PF3D7_0420600 Uncharacterized protein in Plasmodium falciparum [A0A146LZZ4]

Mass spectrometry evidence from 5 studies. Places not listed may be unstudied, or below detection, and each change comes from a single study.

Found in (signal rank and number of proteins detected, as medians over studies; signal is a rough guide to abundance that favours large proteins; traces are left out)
cultured cells (Plasmodium falciparum with Homo sapiens) | #640 of 2500 (1 study)
gametocytes | #970 of 3300 (2 studies, 720 to 1200)
asexual blood stage (Plasmodium falciparum with Homo sapiens) | #1500 of 5900 (1 study)
cultured cells | #1300 of 3800 (2 studies, 1200 to 1300)

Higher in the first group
Plasmodium falciparum parasites in cultured human red blood cells, whole cell lysate; GID2 knockout vs wild type: 2.2-fold (n=5)